== MLP2 (Protein MLP2), Saccharomyces cerevisiae ==

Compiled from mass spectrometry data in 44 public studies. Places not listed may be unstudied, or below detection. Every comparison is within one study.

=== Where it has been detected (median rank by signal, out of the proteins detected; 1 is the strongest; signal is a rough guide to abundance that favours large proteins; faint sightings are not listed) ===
cultured cells	no. 1600 of 3800 (39 studies, middle half 850 to 2100)

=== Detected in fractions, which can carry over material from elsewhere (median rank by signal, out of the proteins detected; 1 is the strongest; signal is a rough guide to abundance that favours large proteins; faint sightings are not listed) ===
cultured cells, crude membranes	no. 180 of 3500 (1 study)
cultured cells, nucleus	no. 200 of 3400 (1 study)
cultured cells, chromatin	no. 250 of 4300 (2 studies, 42 to 460)
cultured cells, carbonate-washed membranes	no. 670 of 2900 (1 study)
cultured cells, ER membranes, Rtn1 immunoisolation	no. 620 of 2300 (1 study)
cultured cells, 6,000 g pellet	no. 1200 of 4000 (1 study)

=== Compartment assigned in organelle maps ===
nuclear envelope	yeast cells

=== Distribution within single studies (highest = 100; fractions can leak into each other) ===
fractions of cultured cells: crude membranes 100, whole 64, ER membranes, Rtn1 immunoisolation 50, carbonate-washed membranes 39
fractions of cultured cells: 6,000 g pellet 100, 3,000 g pellet 74, 1,000 g pellet 53, 12,000 g pellet 36, down to cytosol 1

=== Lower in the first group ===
soluble fraction of Saccharomyces cerevisiae cultures | 42 °C for 30 min vs 25 °C | 3.3-fold (n=6)
soluble fraction of Saccharomyces cerevisiae cultures | 42 °C for 30 min then recovery at 25 °C vs 25 °C | 2.9-fold (n=3)
soluble fraction of Saccharomyces cerevisiae cultures | 46 °C for 30 min vs 25 °C | 6.4-fold (n=3)
Saccharomyces cerevisiae chemostat cultures at dilution rate 0.2 per hour | nitrogen limitation (C/N 50) vs carbon limitation | 1.4-fold (n=2)
Saccharomyces cerevisiae cells grown in synthetic complete glucose medium | ups1Δ vs wild type | 1.5-fold (n=4)
chromatin fraction of alpha-factor G1-arrested Saccharomyces cerevisiae cells | Zeocin vs untreated, in wild-type cells | 1.9-fold (n=3)
clarified lysate of Saccharomyces cerevisiae BY4742 cells from log-phase culture | desiccated and rehydrated soluble fraction vs total lysate | 1.6-fold (n=3)
Saccharomyces cerevisiae cells | ethanol vs glucose as carbon source, wild type | 2.2-fold (n=4)
Saccharomyces cerevisiae cells | strain YSy764 vs wild-type BY4741, both in SCG medium | 1.5-fold (n=3)

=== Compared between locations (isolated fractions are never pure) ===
Saccharomyces cerevisiae cells expressing Elo3 bait grown in SCD complete medium | Elo3-isolated ER membranes vs whole cell lysate | 1.4-fold lower (n=3)
Saccharomyces cerevisiae cells expressing Rtn1 bait grown in SCD complete medium | Rtn1-isolated ER membranes vs whole cell lysate | 1.3-fold lower (n=3)

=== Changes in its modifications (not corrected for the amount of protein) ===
S1079 phosphorylation (P40457): Saccharomyces cerevisiae wild-type cells grown in synthetic dextrose complete medium | nitrogen starvation vs exponential growth, wild type | 3.1-fold lower (n=6)
S1512 phosphorylation (P40457): Saccharomyces cerevisiae BY4741 cells | starvation vs exponential growth | 9.8-fold lower (n=2)
S1547 phosphorylation (P40457): Saccharomyces cerevisiae wild-type cells grown in synthetic dextrose complete medium | nitrogen starvation vs exponential growth, wild type | 1.7-fold lower (n=6)
S1648 phosphorylation (P40457): Saccharomyces cerevisiae wild-type cells grown in synthetic dextrose complete medium | nitrogen starvation vs exponential growth, wild type | 1.6-fold lower (n=6)